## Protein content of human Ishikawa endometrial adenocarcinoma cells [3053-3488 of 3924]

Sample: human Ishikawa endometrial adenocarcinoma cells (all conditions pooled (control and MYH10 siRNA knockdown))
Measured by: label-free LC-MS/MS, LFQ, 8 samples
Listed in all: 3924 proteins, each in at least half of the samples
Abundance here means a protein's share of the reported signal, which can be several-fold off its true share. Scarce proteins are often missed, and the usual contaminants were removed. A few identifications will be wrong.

VPS51, Vacuolar protein sorting-associated protein 51 homolog | 22 ppm
ARK2N, Protein ARK2N | 22 ppm
RNF40, E3 ubiquitin-protein ligase BRE1B | 21 ppm
YIPF4, Protein YIPF4 | 21 ppm
RBBP5, Retinoblastoma-binding protein 5 | 21 ppm
CCDC43, Coiled-coil domain-containing protein 43 | 21 ppm
VPS53, Vacuolar protein sorting-associated protein 53 homolog | 21 ppm
MYO1E, Unconventional myosin-Ie | 21 ppm
UFSP2, Ufm1-specific protease 2 | 21 ppm
GFM2, Ribosome-releasing factor 2, mitochondrial | 21 ppm
KDSR, 3-ketodihydrosphingosine reductase | 21 ppm
CADM4, Cell adhesion molecule 4 | 21 ppm
SRC, Proto-oncogene tyrosine-protein kinase Src | 21 ppm
SLC30A1, Proton-coupled zinc antiporter SLC30A1 | 21 ppm
SH3BP4, SH3 domain-binding protein 4 | 21 ppm
DAG1, Dystroglycan 1 | 21 ppm
LRRFIP2, Leucine-rich repeat flightless-interacting protein 2 | 21 ppm
MRPS16, Small ribosomal subunit protein bS16m | 21 ppm
TRIP12, E3 ubiquitin-protein ligase TRIP12 | 21 ppm
GPX1, Glutathione peroxidase 1 | 21 ppm
MEIS1/MEIS2, Homeobox protein Meis1 | 21 ppm
RBFOX2/RBFOX1, RNA binding protein fox-1 homolog 2 | 21 ppm
ZFYVE16, Zinc finger FYVE domain-containing protein 16 | 21 ppm
CHAF1B, Chromatin assembly factor 1 subunit B | 21 ppm
MTPAP, Poly(A) RNA polymerase, mitochondrial | 21 ppm
L3HYPDH, Trans-3-hydroxy-L-proline dehydratase | 21 ppm
CHP1, Calcineurin B homologous protein 1 | 21 ppm
POP1, Ribonucleases P/MRP protein subunit POP1 | 21 ppm
MORF4L1, Mortality factor 4-like protein 1 | 21 ppm
PCCB, Propionyl-CoA carboxylase beta chain, mitochondrial | 21 ppm
SNTB2, Beta-2-syntrophin | 21 ppm
PAK4, Serine/threonine-protein kinase PAK 4 | 21 ppm
SUPT4H1, Transcription elongation factor SPT4 | 21 ppm
ALG11, GDP-Man:Man(3)GlcNAc(2)-PP-Dol alpha-1,2-mannosyltransferase | 21 ppm
DYRK1A, Dual specificity tyrosine-phosphorylation-regulated kinase 1A | 21 ppm
ITGB4, Integrin beta-4 | 21 ppm
ERC1, ELKS/Rab6-interacting/CAST family member 1 | 21 ppm
SLC12A4, Solute carrier family 12 member 4 | 21 ppm
CAMK2G, Calcium/calmodulin-dependent protein kinase type II subunit gamma | 21 ppm
SFXN2, Sideroflexin-2 | 21 ppm
NADK2, NAD kinase 2, mitochondrial | 21 ppm
KLHL14, Kelch-like protein 14 | 21 ppm
VPS13D, Intermembrane lipid transfer protein VPS13D | 21 ppm
HSD17B8, (3R)-3-hydroxyacyl-CoA dehydrogenase | 21 ppm
ARID2, AT-rich interactive domain-containing protein 2 | 21 ppm
NFYA, Nuclear transcription factor Y subunit alpha | 21 ppm
RIDA, 2-iminobutanoate/2-iminopropanoate deaminase | 21 ppm
RAB3GAP1, Rab3 GTPase-activating protein catalytic subunit | 21 ppm
RNASEH2B, Ribonuclease H2 subunit B | 21 ppm
ATPAF2, ATP synthase mitochondrial F1 complex assembly factor 2 | 21 ppm
CRELD1, Protein disulfide isomerase CRELD1 | 21 ppm
CUX1, Homeobox protein cut-like 1 | 21 ppm
VPS25, Vacuolar protein-sorting-associated protein 25 | 21 ppm
TBCC, Tubulin-specific chaperone C | 21 ppm
GTF3C2, General transcription factor 3C polypeptide 2 | 21 ppm
AURKA, Aurora kinase A | 21 ppm
KIF13B, Kinesin-like protein KIF13B | 21 ppm
NFIA, Nuclear factor 1 A-type | 21 ppm
MRPS23, Small ribosomal subunit protein mS23 | 21 ppm
ANKZF1, tRNA endonuclease ANKZF1 | 20 ppm
ARL4C, ADP-ribosylation factor-like protein 4C | 20 ppm
MRPL20, Large ribosomal subunit protein bL20m | 20 ppm
GRK2/GRK3, Beta-adrenergic receptor kinase 1 | 20 ppm
NUDCD3, NudC domain-containing protein 3 | 20 ppm
CNOT11, CCR4-NOT transcription complex subunit 11 | 20 ppm
TMEM70, Transmembrane protein 70, mitochondrial | 20 ppm
RRAGC/RRAGD, Ras-related GTP-binding protein C | 20 ppm
MAP2K4, Dual specificity mitogen-activated protein kinase kinase 4 | 20 ppm
POLD2, DNA polymerase delta subunit 2 | 20 ppm
ALG6, Dolichyl pyrophosphate Man9GlcNAc2 alpha-1,3-glucosyltransferase | 20 ppm
TRMT61A, tRNA (adenine(58)-N(1))-methyltransferase catalytic subunit TRMT61A | 20 ppm
COPS7A, COP9 signalosome complex subunit 7a | 20 ppm
GTF3C3, General transcription factor 3C polypeptide 3 | 20 ppm
YTHDF1, YTH domain-containing family protein 1 | 20 ppm
YIF1B, Protein YIF1B | 20 ppm
RPP38, Ribonuclease P protein subunit p38 | 20 ppm
RBM42, RNA-binding protein 42 | 20 ppm
TXNL4A, Thioredoxin-like protein 4A | 20 ppm
EIF4E2, Eukaryotic translation initiation factor 4E type 2 | 20 ppm
PRIM2, DNA primase large subunit | 20 ppm
WRAP53, Telomerase Cajal body protein 1 | 20 ppm
PTPRF, Receptor-type tyrosine-protein phosphatase F | 20 ppm
EPB41L1, Band 4.1-like protein 1 | 20 ppm
EPS8, Epidermal growth factor receptor kinase substrate 8 | 20 ppm
GOLM2, Protein GOLM2 | 20 ppm
VEZF1, Vascular endothelial zinc finger 1 | 20 ppm
STIM1, Stromal interaction molecule 1 | 20 ppm
GATD1, Glutamine amidotransferase-like class 1 domain-containing protein 1 | 20 ppm
GNA13, Guanine nucleotide-binding protein subunit alpha-13 | 20 ppm
INPP5K, Inositol polyphosphate 5-phosphatase K | 20 ppm
C11orf68, UPF0696 protein C11orf68 | 20 ppm
MDC1, Mediator of DNA damage checkpoint protein 1 | 20 ppm
TRAPPC3, Trafficking protein particle complex subunit 3 | 20 ppm
PRKAA2, 5'-AMP-activated protein kinase catalytic subunit alpha-2 | 20 ppm
DNAJC2, DnaJ homolog subfamily C member 2 | 20 ppm
MTIF2, Translation initiation factor IF-2, mitochondrial | 20 ppm
EIF4G3, Eukaryotic translation initiation factor 4 gamma 3 | 20 ppm
KLC3, Kinesin light chain 3 | 20 ppm
ITM2B, Integral membrane protein 2B | 20 ppm
RDH14, Retinol dehydrogenase 14 | 20 ppm
INTS14, Integrator complex subunit 14 | 20 ppm
STAT2, Signal transducer and activator of transcription 2 | 20 ppm
FAT2, Protocadherin Fat 2 | 20 ppm
C17orf75, Protein Njmu-R1 | 20 ppm
CD276, CD276 antigen | 20 ppm
NT5C3A, Cytosolic 5'-nucleotidase 3A | 20 ppm
GIT1, ARF GTPase-activating protein GIT1 | 20 ppm
AAGAB, Alpha- and gamma-adaptin-binding protein p34 | 20 ppm
TBC1D9B, TBC1 domain family member 9B | 20 ppm
TPD52L1, Tumor protein D53 | 20 ppm
AAR2, Protein AAR2 homolog | 19 ppm
CUL3, Cullin-3 | 19 ppm
PTPN6, Tyrosine-protein phosphatase non-receptor type 6 | 19 ppm
ZFYVE19, Abscission/NoCut checkpoint regulator | 19 ppm
PRPF38A, Pre-mRNA-splicing factor 38A | 19 ppm
CGN, Cingulin | 19 ppm
STAU2, Double-stranded RNA-binding protein Staufen homolog 2 | 19 ppm
NUSAP1, Nucleolar and spindle-associated protein 1 | 19 ppm
AKTIP, AKT-interacting protein | 19 ppm
TARS2, Threonine--tRNA ligase, mitochondrial | 19 ppm
VAMP8, Vesicle-associated membrane protein 8 | 19 ppm
C8orf33, UPF0488 protein C8orf33 | 19 ppm
ERI1, 3'-5' exoribonuclease 1 | 19 ppm
HSD17B7, 3-keto-steroid reductase/17-beta-hydroxysteroid dehydrogenase 7 | 19 ppm
RWDD4, RWD domain-containing protein 4 | 19 ppm
PUS1, Pseudouridylate synthase 1 homolog | 19 ppm
CPSF1, Cleavage and polyadenylation specificity factor subunit 1 | 19 ppm
CFAP36, Cilia- and flagella-associated protein 36 | 19 ppm
MIA2, Melanoma inhibitory activity protein 2 | 19 ppm
SSU72, RNA polymerase II subunit A C-terminal domain phosphatase SSU72 | 19 ppm
CHAF1A, Chromatin assembly factor 1 subunit A | 19 ppm
NEK7, Serine/threonine-protein kinase Nek7 | 19 ppm
FIS1, Mitochondrial fission 1 protein | 19 ppm
TRMT1L, tRNA (guanine(27)-N(2))-dimethyltransferase | 19 ppm
FBXO22, F-box only protein 22 | 19 ppm
MAPT, Microtubule-associated protein tau | 19 ppm
RAB3B, Ras-related protein Rab-3B | 19 ppm
ZC3H4, Zinc finger CCCH domain-containing protein 4 | 19 ppm
CCNT1, Cyclin-T1 | 19 ppm
ARHGEF16, Rho guanine nucleotide exchange factor 16 | 19 ppm
MRPL49, Large ribosomal subunit protein mL49 | 19 ppm
PTPN12, Tyrosine-protein phosphatase non-receptor type 12 | 19 ppm
MSRA, Mitochondrial peptide methionine sulfoxide reductase | 19 ppm
INTS13, Integrator complex subunit 13 | 19 ppm
NUDT19, Acyl-coenzyme A diphosphatase NUDT19 | 19 ppm
MIDEAS, Mitotic deacetylase-associated SANT domain protein | 19 ppm
QSOX2, Sulfhydryl oxidase 2 | 19 ppm
RABGGTB, Geranylgeranyl transferase type-2 subunit beta | 19 ppm
VPS36, Vacuolar protein-sorting-associated protein 36 | 19 ppm
RDH10, Retinol dehydrogenase 10 | 19 ppm
DEGS1, Sphingolipid delta(4)-desaturase DES1 | 19 ppm
KDM3A, Lysine-specific demethylase 3A | 19 ppm
STARD10, START domain-containing protein 10 | 19 ppm
ZNF330, Zinc finger protein 330 | 19 ppm
JMJD6, Bifunctional arginine demethylase and lysyl-hydroxylase JMJD6 | 18 ppm
COL18A1, Collagen alpha-1(XVIII) chain | 18 ppm
MFN1, Mitofusin-1 | 18 ppm
TMED3, Transmembrane emp24 domain-containing protein 3 | 18 ppm
NUF2, Kinetochore protein Nuf2 | 18 ppm
TRIM32, E3 ubiquitin-protein ligase TRIM32 | 18 ppm
ZDHHC20, Palmitoyltransferase ZDHHC20 | 18 ppm
PIK3C2A, Phosphatidylinositol 4-phosphate 3-kinase C2 domain-containing subunit alpha | 18 ppm
DCAF8, DDB1- and CUL4-associated factor 8 | 18 ppm
REEP3, Receptor expression-enhancing protein 3 | 18 ppm
GTF2B, Transcription initiation factor IIB | 18 ppm
NOSIP, Nitric oxide synthase-interacting protein | 18 ppm
TTI1, TELO2-interacting protein 1 homolog | 18 ppm
RCC1L, RCC1-like G exchanging factor-like protein | 18 ppm
FOXK1, Forkhead box protein K1 | 18 ppm
ZMYND8, MYND-type zinc finger-containing chromatin reader ZMYND8 | 18 ppm
EOGT, EGF domain-specific O-linked N-acetylglucosamine transferase | 18 ppm
MACF1, Microtubule-actin cross-linking factor 1, isoforms 1/2/3/4/5 | 18 ppm
CUSTOS, Protein CUSTOS | 18 ppm
ATG9A, Autophagy-related protein 9A | 18 ppm
SH3PXD2B, SH3 and PX domain-containing protein 2B | 18 ppm
MRPL53, Large ribosomal subunit protein mL53 | 18 ppm
ZCCHC3, Zinc finger CCHC domain-containing protein 3 | 18 ppm
EXOC8, Exocyst complex component 8 | 18 ppm
NKRF, NF-kappa-B-repressing factor | 18 ppm
DVL3, Segment polarity protein dishevelled homolog DVL-3 | 18 ppm
SNX7, Sorting nexin-7 | 18 ppm
OGFR, Opioid growth factor receptor | 18 ppm
RACGAP1, Rac GTPase-activating protein 1 | 18 ppm
RAP1GAP, Rap1 GTPase-activating protein 1 | 18 ppm
MRPS15, Small ribosomal subunit protein uS15m | 18 ppm
PPP1R10, Serine/threonine-protein phosphatase 1 regulatory subunit 10 | 18 ppm
PDCL, Phosducin-like protein | 18 ppm
TOM1L2, TOM1-like protein 2 | 18 ppm
MBP, Myelin basic protein | 18 ppm
GUK1, Guanylate kinase | 18 ppm
WASHC4, WASH complex subunit 4 | 18 ppm
NDUFAF1, Complex I intermediate-associated protein 30, mitochondrial | 18 ppm
NFATC2IP, NFATC2-interacting protein | 18 ppm
TMEM209, Transmembrane protein 209 | 18 ppm
ZIC2, Zinc finger protein ZIC 2 | 18 ppm
HDHD5, Haloacid dehalogenase-like hydrolase domain-containing 5 | 18 ppm
DHRS3, Short-chain dehydrogenase/reductase 3 | 18 ppm
HS2ST1, Heparan sulfate 2-O-sulfotransferase 1 | 18 ppm
APP, Amyloid-beta precursor protein | 18 ppm
HACL1, 2-hydroxyacyl-CoA lyase 1 | 18 ppm
DNAJC17, DnaJ homolog subfamily C member 17 | 18 ppm
MFN2, Mitofusin-2 | 18 ppm
COQ5, 2-methoxy-6-polyprenyl-1,4-benzoquinol methylase, mitochondrial | 18 ppm
DHODH, Dihydroorotate dehydrogenase (quinone), mitochondrial | 18 ppm
HMCES, Abasic site processing protein HMCES | 18 ppm
RAB25, Ras-related protein Rab-25 | 18 ppm
CNOT2, CCR4-NOT transcription complex subunit 2 | 18 ppm
MPP7, MAGUK p55 subfamily member 7 | 18 ppm
DHX38, Pre-mRNA-splicing factor ATP-dependent RNA helicase PRP16 | 18 ppm
PGM2L1, Glucose 1,6-bisphosphate synthase | 18 ppm
USP47, Ubiquitin carboxyl-terminal hydrolase 47 | 17 ppm
TOX4, TOX high mobility group box family member 4 | 17 ppm
LAS1L, Ribosomal biogenesis protein LAS1L | 17 ppm
UTP20, Small subunit processome component 20 homolog | 17 ppm
FANCD2, Fanconi anemia group D2 protein | 17 ppm
ERLEC1, Endoplasmic reticulum lectin 1 | 17 ppm
GADD45GIP1, Large ribosomal subunit protein mL64 | 17 ppm
MAP7, Ensconsin | 17 ppm
ARHGAP35, Rho GTPase-activating protein 35 | 17 ppm
RUFY1, RUN and FYVE domain-containing protein 1 | 17 ppm
RHPN2, Rhophilin-2 | 17 ppm
EXOC3, Exocyst complex component 3 | 17 ppm
TOR1A, Torsin-1A | 17 ppm
CDC27, Cell division cycle protein 27 homolog | 17 ppm
SIRT5, NAD-dependent protein deacylase sirtuin-5, mitochondrial | 17 ppm
NLE1, Notchless protein homolog 1 | 17 ppm
ACOT8, Acyl-coenzyme A thioesterase 8 | 17 ppm
SLC25A15, Mitochondrial ornithine transporter 1 | 17 ppm
MCMBP, Mini-chromosome maintenance complex-binding protein | 17 ppm
CBL, E3 ubiquitin-protein ligase CBL | 17 ppm
ANAPC1, Anaphase-promoting complex subunit 1 | 17 ppm
CHMP7, Charged multivesicular body protein 7 | 17 ppm
MECR, Enoyl-[acyl-carrier-protein] reductase, mitochondrial | 17 ppm
GGA1, ADP-ribosylation factor-binding protein GGA1 | 17 ppm
MIER1, Mesoderm induction early response protein 1 | 17 ppm
CRYL1, Lambda-crystallin homolog | 17 ppm
PDE6D, Retinal rod rhodopsin-sensitive cGMP 3',5'-cyclic phosphodiesterase subunit delta | 17 ppm
RHOT1, Mitochondrial Rho GTPase 1 | 17 ppm
EPN2, Epsin-2 | 17 ppm
NBAS, NBAS subunit of NRZ tethering complex | 17 ppm
EPS15, Epidermal growth factor receptor substrate 15 | 17 ppm
RALGAPB, Ral GTPase-activating protein subunit beta | 17 ppm
ASPSCR1, Tether containing UBX domain for GLUT4 | 17 ppm
LSM8, U6 snRNA-associated Sm-like protein LSm8 | 17 ppm
POU2F1/POU2F2/POU2F3, POU domain, class 2, transcription factor 1 | 17 ppm
DPH5, Diphthine methyl ester synthase | 17 ppm
GIT2, ARF GTPase-activating protein GIT2 | 17 ppm
CSNK1G2/CSNK1G3/CSNK1G1, Casein kinase I isoform gamma-2 | 17 ppm
ZWILCH, Protein zwilch homolog | 17 ppm
CC2D1A, Coiled-coil and C2 domain-containing protein 1A | 17 ppm
RNF214, RING finger protein 214 | 17 ppm
PDCD11, Protein RRP5 homolog | 17 ppm
AIDA, Axin interactor, dorsalization-associated protein | 17 ppm
WDR55, WD repeat-containing protein 55 | 17 ppm
MOCS3, Adenylyltransferase and sulfurtransferase MOCS3 | 17 ppm
ALG9, Alpha-1,2-mannosyltransferase ALG9 | 17 ppm
LRRC1, Leucine-rich repeat-containing protein 1 | 17 ppm
ARFGAP3, ADP-ribosylation factor GTPase-activating protein 3 | 17 ppm
RREB1, Ras-responsive element-binding protein 1 | 17 ppm
ABR, Active breakpoint cluster region-related protein | 17 ppm
ORC3, Origin recognition complex subunit 3 | 17 ppm
ANKRD13A, Ankyrin repeat domain-containing protein 13A | 17 ppm
POMK, Protein O-mannose kinase | 17 ppm
BAZ1A, Bromodomain adjacent to zinc finger domain protein 1A | 17 ppm
AP1S1, AP-1 complex subunit sigma-1A | 17 ppm
MOXD1, DBH-like monooxygenase protein 1 | 16 ppm
TRAF2, TNF receptor-associated factor 2 | 16 ppm
DIPK2A, Divergent protein kinase domain 2A | 16 ppm
ARB2A, Cotranscriptional regulator ARB2A | 16 ppm
DOCK1, Dedicator of cytokinesis protein 1 | 16 ppm
SUOX, Sulfite oxidase, mitochondrial | 16 ppm
TMA16, Translation machinery-associated protein 16 | 16 ppm
COG6, Conserved oligomeric Golgi complex subunit 6 | 16 ppm
OBSL1, Obscurin-like protein 1 | 16 ppm
TRIM36, E3 ubiquitin-protein ligase TRIM36 | 16 ppm
NUP188, Nucleoporin NUP188 | 16 ppm
WRNIP1, ATPase WRNIP1 | 16 ppm
MDN1, Midasin | 16 ppm
NCAPG2, Condensin-2 complex subunit G2 | 16 ppm
NOC2L, Nucleolar complex protein 2 homolog | 16 ppm
ASCC2, Activating signal cointegrator 1 complex subunit 2 | 16 ppm
AMFR, E3 ubiquitin-protein ligase AMFR | 16 ppm
HERC4, Probable E3 ubiquitin-protein ligase HERC4 | 16 ppm
ARFGEF2, Brefeldin A-inhibited guanine nucleotide-exchange protein 2 | 16 ppm
MRPL58, Large ribosomal subunit protein mL62 | 16 ppm
MGAT2, Alpha-1,6-mannosyl-glycoprotein 2-beta-N-acetylglucosaminyltransferase | 16 ppm
ZNF24, Zinc finger protein 24 | 16 ppm
UBXN6, UBX domain-containing protein 6 | 16 ppm
STING1, Stimulator of interferon genes protein | 16 ppm
ZC3HC1, Zinc finger C3HC-type protein 1 | 16 ppm
CCS, Copper chaperone for superoxide dismutase | 16 ppm
PI4KA, Phosphatidylinositol 4-kinase alpha | 16 ppm
MAPK13, Mitogen-activated protein kinase 13 | 16 ppm
KRI1, Protein KRI1 homolog | 16 ppm
MBD2, Methyl-CpG-binding domain protein 2 | 16 ppm
NAA40, N-alpha-acetyltransferase 40 | 16 ppm
POLR1E, DNA-directed RNA polymerase I subunit RPA49 | 16 ppm
PTGS1, Prostaglandin G/H synthase 1 | 16 ppm
DICER1, Endoribonuclease Dicer | 16 ppm
COMMD4, COMM domain-containing protein 4 | 16 ppm
FLAD1, FAD synthase | 16 ppm
NECTIN2, Nectin-2 | 16 ppm
KDM2A, Lysine-specific demethylase 2A | 16 ppm
USP19, Ubiquitin carboxyl-terminal hydrolase 19 | 16 ppm
DNAJB12, DnaJ homolog subfamily B member 12 | 16 ppm
MPG, DNA-3-methyladenine glycosylase | 16 ppm
SNX12, Sorting nexin-12 | 16 ppm
CCN1, CCN family member 1 | 16 ppm
TERF2, Telomeric repeat-binding factor 2 | 16 ppm
YIF1A, Protein YIF1A | 16 ppm
NUDT16L1, Tudor-interacting repair regulator protein | 16 ppm
CCDC93, Coiled-coil domain-containing protein 93 | 16 ppm
MTIF3, Translation initiation factor IF-3, mitochondrial | 16 ppm
DDX52, Probable ATP-dependent RNA helicase DDX52 | 16 ppm
MRPL32, Large ribosomal subunit protein bL32m | 16 ppm
CBX8, Chromobox protein homolog 8 | 16 ppm
FHIP2A, FHF complex subunit HOOK interacting protein 2A | 16 ppm
ATG7, Ubiquitin-like modifier-activating enzyme ATG7 | 16 ppm
KIF22, Kinesin-like protein KIF22 | 16 ppm
DVL2, Segment polarity protein dishevelled homolog DVL-2 | 16 ppm
LONP2, Lon protease homolog 2, peroxisomal | 16 ppm
ANO10, Anoctamin-10 | 15 ppm
NR2C2AP, Nuclear receptor 2C2-associated protein | 15 ppm
ARMC1, Armadillo repeat-containing protein 1 | 15 ppm
METTL13, eEF1A lysine and N-terminal methyltransferase | 15 ppm
SEC14L2, SEC14-like protein 2 | 15 ppm
HIP1, Huntingtin-interacting protein 1 | 15 ppm
AHCTF1, Protein ELYS | 15 ppm
MEMO1, Protein MEMO1 | 15 ppm
MICAL2, [F-actin]-monooxygenase MICAL2 | 15 ppm
COX6C, Cytochrome c oxidase subunit 6C | 15 ppm
PPIP5K2, Inositol hexakisphosphate and diphosphoinositol-pentakisphosphate kinase 2 | 15 ppm
TDG, G/T mismatch-specific thymine DNA glycosylase | 15 ppm
DIAPH3, Protein diaphanous homolog 3 | 15 ppm
DCTPP1, dCTP pyrophosphatase 1 | 15 ppm
COG3, Conserved oligomeric Golgi complex subunit 3 | 15 ppm
ANKMY2, Ankyrin repeat and MYND domain-containing protein 2 | 15 ppm
DNAJC13, DnaJ homolog subfamily C member 13 | 15 ppm
SLC12A9, Solute carrier family 12 member 9 | 15 ppm
SMYD3, Histone-lysine N-methyltransferase SMYD3 | 15 ppm
LCMT1, Leucine carboxyl methyltransferase 1 | 15 ppm
POGZ, Pogo transposable element with ZNF domain | 15 ppm
FNDC3B, Fibronectin type III domain-containing protein 3B | 15 ppm
NDC80, Kinetochore protein NDC80 homolog | 15 ppm
HDAC3, Histone deacetylase 3 | 15 ppm
MRPL10, Large ribosomal subunit protein uL10m | 15 ppm
XPO4, Exportin-4 | 15 ppm
CCDC12, Coiled-coil domain-containing protein 12 | 15 ppm
RBM12B, RNA-binding protein 12B | 15 ppm
VPS50, Syndetin | 15 ppm
BYSL, Bystin | 15 ppm
DDX50, ATP-dependent RNA helicase DDX50 | 15 ppm
REPS1, RalBP1-associated Eps domain-containing protein 1 | 15 ppm
VAV2, Guanine nucleotide exchange factor VAV2 | 15 ppm
DDX41, Probable ATP-dependent RNA helicase DDX41 | 15 ppm
BIRC6, Dual E2 ubiquitin-conjugating enzyme/E3 ubiquitin-protein ligase BIRC6 | 15 ppm
VIPAS39, Spermatogenesis-defective protein 39 homolog | 15 ppm
CTDP1, RNA polymerase II subunit A C-terminal domain phosphatase | 15 ppm
DUS3L, tRNA-dihydrouridine(47) synthase [NAD(P)(+)]-like | 15 ppm
NIFK, MKI67 FHA domain-interacting nucleolar phosphoprotein | 15 ppm
VAC14, Protein VAC14 homolog | 15 ppm
STOM, Stomatin | 15 ppm
MRPL17, Large ribosomal subunit protein bL17m | 15 ppm
DIP2B, Disco-interacting protein 2 homolog B | 15 ppm
VPS33B, Vacuolar protein sorting-associated protein 33B | 15 ppm
SGF29, SAGA-associated factor 29 | 15 ppm
WIPI2, WD repeat domain phosphoinositide-interacting protein 2 | 15 ppm
BCL10, B-cell lymphoma/leukemia 10 | 15 ppm
MED1, Mediator of RNA polymerase II transcription subunit 1 | 15 ppm
TIMM29, Mitochondrial import inner membrane translocase subunit Tim29 | 15 ppm
TLE3, Transducin-like enhancer protein 3 | 15 ppm
SPRYD7, SPRY domain-containing protein 7 | 15 ppm
TMEM106B, Transmembrane protein 106B | 15 ppm
TANC1, Protein TANC1 | 15 ppm
RNF7, RING-box protein 2 | 15 ppm
PANK2, Pantothenate kinase 2, mitochondrial | 15 ppm
WDR33, pre-mRNA 3' end processing protein WDR33 | 15 ppm
CELSR1, Cadherin EGF LAG seven-pass G-type receptor 1 | 15 ppm
KAZN, Kazrin | 15 ppm
OGFOD1, Prolyl 3-hydroxylase OGFOD1 | 15 ppm
C2CD5, C2 domain-containing protein 5 | 15 ppm
ENDOD1, Endonuclease domain-containing 1 protein | 15 ppm
STX16, Syntaxin-16 | 15 ppm
RBM7, RNA-binding protein 7 | 14 ppm
ADO, 2-aminoethanethiol dioxygenase | 14 ppm
RAB9A, Ras-related protein Rab-9A | 14 ppm
NF1, Neurofibromin | 14 ppm
HIBCH, 3-hydroxyisobutyryl-CoA hydrolase, mitochondrial | 14 ppm
EXOG, Nuclease EXOG, mitochondrial | 14 ppm
AGPAT3, 1-acyl-sn-glycerol-3-phosphate acyltransferase gamma | 14 ppm
BRD2, Bromodomain-containing protein 2 | 14 ppm
SLC35A2, UDP-galactose translocator | 14 ppm
MAX, Protein max | 14 ppm
MAD1L1, Mitotic spindle assembly checkpoint protein MAD1 | 14 ppm
MRPL50, Large ribosomal subunit protein mL50 | 14 ppm
GOLGA7, Golgin subfamily A member 7 | 14 ppm
EPM2AIP1, EPM2A-interacting protein 1 | 14 ppm
CAP2, Adenylyl cyclase-associated protein 2 | 14 ppm
PPP4R1, Serine/threonine-protein phosphatase 4 regulatory subunit 1 | 14 ppm
DDX20, Probable ATP-dependent RNA helicase DDX20 | 14 ppm
SCAF4, SR-related and CTD-associated factor 4 | 14 ppm
DSN1, Kinetochore-associated protein DSN1 homolog | 14 ppm
ITGA2, Integrin alpha-2 | 14 ppm
FAH, Fumarylacetoacetase | 14 ppm
C8orf82, UPF0598 protein C8orf82 | 14 ppm
GCFC2, Intron Large complex component GCFC2 | 14 ppm
CLCN3, H(+)/Cl(-) exchange transporter 3 | 14 ppm
PNO1, RNA-binding protein PNO1 | 14 ppm
PCIF1, mRNA (2'-O-methyladenosine-N(6)-)-methyltransferase | 14 ppm
CTDSPL2, CTD small phosphatase-like protein 2 | 14 ppm
PTPN9, Tyrosine-protein phosphatase non-receptor type 9 | 14 ppm
POGLUT2, Protein O-glucosyltransferase 2 | 14 ppm
CHST14, Carbohydrate sulfotransferase 14 | 14 ppm
SLC6A6, Sodium- and chloride-dependent taurine transporter | 14 ppm
ARIH2, E3 ubiquitin-protein ligase ARIH2 | 14 ppm
SQLE, Squalene monooxygenase | 14 ppm
RAB3GAP2, Rab3 GTPase-activating protein non-catalytic subunit | 14 ppm
SUGP2, SURP and G-patch domain-containing protein 2 | 14 ppm
HARS2, Histidine--tRNA ligase, mitochondrial | 14 ppm
ABHD16A, Phosphatidylserine lipase ABHD16A | 14 ppm
UPF2, Regulator of nonsense transcripts 2 | 14 ppm
DGAT1, Diacylglycerol O-acyltransferase 1 | 14 ppm
BCAR1, Breast cancer anti-estrogen resistance protein 1 | 14 ppm
TARBP2, RISC-loading complex subunit TARBP2 | 14 ppm
PIGU, GPI-anchor transamidase component PIGU | 14 ppm
MTOR, Serine/threonine-protein kinase mTOR | 14 ppm
PFKFB4, 6-phosphofructo-2-kinase/fructose-2,6-bisphosphatase 4 | 14 ppm
STX6, Syntaxin-6 | 14 ppm
FARP1, FERM, ARHGEF and pleckstrin domain-containing protein 1 | 14 ppm
CDC40, Pre-mRNA-processing factor 17 | 14 ppm
IGFBP7, Insulin-like growth factor-binding protein 7 | 14 ppm
REPIN1, DNA-binding protein REPIN1 | 14 ppm
GSTZ1, Maleylacetoacetate isomerase | 14 ppm
JAG1, Protein jagged-1 | 14 ppm
ARSB, Arylsulfatase B | 14 ppm
COG2, Conserved oligomeric Golgi complex subunit 2 | 14 ppm